**GNG3 Guanine nucleotide-binding protein G(I)/G(S)/G(O) subunit gamma-3, Homo sapiens [P63215]**

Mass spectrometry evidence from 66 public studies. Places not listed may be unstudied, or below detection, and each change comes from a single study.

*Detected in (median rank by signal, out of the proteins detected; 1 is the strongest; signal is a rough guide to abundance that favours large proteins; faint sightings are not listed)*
temporal cortex: rank 360 of 5300 (1 study)
parietal cortex: rank 360 of 3700 (1 study)
cerebral cortex: rank 450 of 5500 (5 studies, 400 to 2100)
middle temporal gyrus: rank 410 of 3200 (1 study)
cerebellum: rank 470 of 3700 (5 studies, 340 to 1700)
sensorimotor cortex: rank 450 of 3200 (1 study)
brain: rank 550 of 3800 (5 studies, 170 to 2600)
dorsolateral prefrontal cortex: rank 500 of 2800 (1 study)
frontal cortex: rank 580 of 3700 (5 studies, 470 to 1000)
Purkinje cells: rank 610 of 3400 (1 study)
telencephalic organoids: rank 840 of 5900 (1 study)
temporal lobe: rank 680 of 3800 (1 study)
prefrontal cortex: rank 870 of 5000 (2 studies, 650 to 1100)
white matter: rank 720 of 3100 (4 studies, 390 to 750)
occipital cortex: rank 810 of 3800 (1 study)
premotor cortex: rank 1000 of 3700 (1 study)
hippocampus: rank 1400 of 4200 (3 studies, 1100 to 1900)
iPSC-derived neurons: rank 1800 of 6800 (4 studies, 1300 to 2700)
cerebellar cortex: rank 860 of 1500 (1 study)
high-grade glioma: rank 1500 of 4600 (1 study)
amygdala: rank 1100 of 1700 (1 study)
induced neurons: rank 2500 of 8700 (2 studies, 1600 to 3500)
iPSC-derived dopaminergic neurons: rank 2700 of 8800 (1 study)
iPSC-derived midbrain dopaminergic neurons: rank 2600 of 6800 (2 studies, 1000 to 4100)
2-cell embryo: rank 2500 of 6100 (1 study)
glioblastoma primary cells: rank 1900 of 3200 (1 study)
pheochromocytoma cells: rank 2200 of 3600 (1 study)
cerebral organoids: rank 3500 of 7200 (2 studies, 3000 to 4000)
brainstem: rank 2700 of 4000 (1 study)
iPSC-derived neural cells: rank 4600 of 8300 (1 study)
medulloblastoma: rank 4400 of 7200 (1 study)
iPSC-derived neuronal cells: rank 5100 of 7600 (1 study)
Mast97 cells: rank 6100 of 8700 (1 study)

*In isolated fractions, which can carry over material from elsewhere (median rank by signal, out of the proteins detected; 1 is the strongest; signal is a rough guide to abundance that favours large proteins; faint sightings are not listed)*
Kelly cells, plasma membrane: rank 9 of 3400 (1 study)
white matter, extracellular vesicles: rank 87 of 3500 (1 study)
neuroblastoma xenograft, plasma membrane: rank 130 of 4300 (1 study)
NBL-S cells, plasma membrane: rank 190 of 4800 (1 study)
brain, extracellular matrix: rank 130 of 1200 (1 study)
prefrontal cortex, large extracellular vesicles: rank 140 of 1100 (1 study)
prefrontal cortex, extracellular vesicles: rank 170 of 820 (1 study)
prefrontal cortex, small extracellular vesicles: rank 150 of 510 (1 study)
NB-EBC1 cells, plasma membrane: rank 580 of 5000 (1 study)
middle frontal gyrus, membranes: rank 390 of 1700 (1 study)
hippocampus, RIPA buffer extract: rank 680 of 4200 (1 study)
angular gyrus, sarkosyl-insoluble fraction: rank 710 of 4000 (1 study)
frontal cortex, sarkosyl-insoluble fraction: rank 610 of 2100 (1 study)
hippocampus, lysis buffer extract: rank 900 of 4300 (1 study)
cerebral cortex, microvessels: rank 1100 of 6100 (1 study)
retina, RIPA buffer extract: rank 1200 of 4600 (1 study)

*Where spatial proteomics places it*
plasma membrane: iNeurons

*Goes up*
14 days of differentiation (PBS) vs undifferentiated, in human neural stem cells differentiated in culture for 14 days vs human neural stem cells in culture: 6.7-fold (n=3)
Ngn2-induced neurons (18 days) vs hiPSCs, in human hiPSC-derived Ngn2-induced neurons vs human hiPSCs: 68-fold (n=2)
day 7 of neuronal induction vs undifferentiated iPSCs, in human iPSC-derived cells carrying doxycycline-inducible NGN2, cultured feeder-free: quantified only in Day 7 neurons (n=3)
day 14 of neuronal induction vs undifferentiated iPSCs, in human iPSC-derived cells carrying doxycycline-inducible NGN2, cultured feeder-free: quantified only in Day 14 neurons (n=3)
day 7 of neuronal differentiation vs undifferentiated iPSCs, in human KOLF2.1J iPSCs differentiated into neurons in culture: 5.8-fold (n=5)
day 10 of neuronal differentiation vs undifferentiated iPSCs, in human KOLF2.1J iPSCs differentiated into neurons in culture: 5.8-fold (n=5)
day 14 of neuronal differentiation vs undifferentiated iPSCs, in human KOLF2.1J iPSCs differentiated into neurons in culture: 4-fold (n=5)
day 21 of neuronal differentiation vs undifferentiated iPSCs, in human KOLF2.1J iPSCs differentiated into neurons in culture: 3.1-fold (n=5)
day 28 of neuronal differentiation vs undifferentiated iPSCs, in human KOLF2.1J iPSCs differentiated into neurons in culture: 2.5-fold (n=5)
day 5 vs day 0 of doxycycline-induced NGN3 differentiation, in human NGN3-inducible iPSC-derived neurons (NGN3m line) differentiated in culture: quantified only in Day 5 (n=3)
day 5 vs day 3 of doxycycline-induced NGN3 differentiation, in human NGN3-inducible iPSC-derived neurons (NGN3m line) differentiated in culture: quantified only in Day 5 (n=3)

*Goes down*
embryoid body differentiation vs undifferentiated stem cells, in embryoid bodies differentiated from human H9 embryonic stem cells vs human H9 embryonic stem cells: 1.6-fold (n=3)

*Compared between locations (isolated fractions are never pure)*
density fraction 4 (endo-lysosomal-enriched EVs) vs fraction 1 (plasma membrane-enriched EVs), in extracellular vesicles isolated by density gradient from postmortem brain tissue of individuals with Alzheimer's disease: 3.2-fold lower (n=8)
density fraction 8 vs fraction 1, in extracellular vesicles isolated by density gradient from postmortem brain tissue of individuals with Alzheimer's disease: 2.5-fold lower (n=5)
isolated cerebral vessels vs bulk cortical tissue, in cortical brain tissue of healthy adult humans: 4.1-fold lower (n=4)